== Gallus gallus YWHAZ (14-3-3 protein zeta) ==

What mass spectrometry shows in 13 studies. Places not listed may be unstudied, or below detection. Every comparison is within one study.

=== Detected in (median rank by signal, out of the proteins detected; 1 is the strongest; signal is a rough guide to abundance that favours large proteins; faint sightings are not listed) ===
  brain  rank 26 of 6300 (1 study)
  chondrogenic micromass culture  rank 52 of 5900 (1 study)
  skeletal muscle  rank 35 of 1000 (1 study)
  DF-1 cells  rank 58 of 2800 (1 study)
  DF-1 cells (Gallus gallus with Infectious bursal disease virus)  rank 62 of 2900 (1 study)
  DT40 cells  rank 120 of 5100 (2 studies, 110 to 140)
  embryonic fibroblasts  rank 85 of 2300 (1 study)
  midbrain  rank 200 of 5800 (1 study)
  liver  rank 230 of 3300 (2 studies, 140 to 310)
  breast muscle  rank 300 of 1300 (1 study)
  blood plasma  rank 340 of 660 (1 study)
  bursa of Fabricius (Gallus gallus with Reticuloendotheliosis virus)  rank 1000 of 5600 (1 study)

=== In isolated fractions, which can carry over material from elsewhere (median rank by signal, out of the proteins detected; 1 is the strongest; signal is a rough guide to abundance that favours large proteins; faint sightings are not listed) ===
  DT40 cells, chromatin  rank 540 of 4200 (1 study)
  pectoralis major muscle, sarcoplasmic reticulum  rank 380 of 1700 (1 study)

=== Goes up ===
  chondrogenic micromass cultures from chicken embryonic limb bud chondroprogenitor cells; day 15 vs day 1 of chondrogenic culture: 1.7× (n=3)
  chondrogenic micromass cultures from chicken embryonic limb bud chondroprogenitor cells; day 6 vs day 1 of chondrogenic culture: 1.6× (n=3)